rplT – Large ribosomal subunit protein bL20, Akkermansia muciniphila

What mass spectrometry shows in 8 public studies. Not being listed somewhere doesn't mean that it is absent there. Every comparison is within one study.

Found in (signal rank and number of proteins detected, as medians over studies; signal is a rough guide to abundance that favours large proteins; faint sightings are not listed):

- cultured cells — rank 220 of 1400 (6 studies, 9 to 700)
- feces (Mus musculus with Bacteroides caecimuris with Akkermansia muciniphila) — rank 1000 of 3900 (1 study)

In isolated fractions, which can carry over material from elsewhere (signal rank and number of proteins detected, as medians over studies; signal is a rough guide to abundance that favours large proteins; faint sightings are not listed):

- cultured cells, extracellular vesicles — rank 34 of 1400 (2 studies, 25 to 43)
- cultured cells, EV-free supernatant — rank 140 of 1000 (1 study)

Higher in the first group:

- added Akkermansia muciniphila vs Bacteroides caecimuris alone, in control mice — feces of gnotobiotic mice colonized with Bacteroides caecimuris — quantified only in wild type, +Akkermansia (n=6)